Title: ychF (Ribosome-binding ATPase YchF) in Bacteroides thetaiotaomicron

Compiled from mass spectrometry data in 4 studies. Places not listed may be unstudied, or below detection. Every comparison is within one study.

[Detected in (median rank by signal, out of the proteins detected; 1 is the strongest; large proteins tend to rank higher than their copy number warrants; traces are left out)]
* cultured cells (Bacteroides thetaiotaomicron with Agathobacter rectalis) | rank 300 of 2000 (1 study)
* cultured cells | rank 440 of 1900 (4 studies, 270 to 600)

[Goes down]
* egg-white protein vs glucose as sole carbon source — Bacteroides thetaiotaomicron VPI-5482 cultures in minimal medium — 2.1-fold (n=3)
* mucin vs glucose as sole carbon source — Bacteroides thetaiotaomicron VPI-5482 cultures in minimal medium — 1.8-fold (n=3)
* soy protein vs glucose as sole carbon source — Bacteroides thetaiotaomicron VPI-5482 cultures in minimal medium — 2-fold (n=3)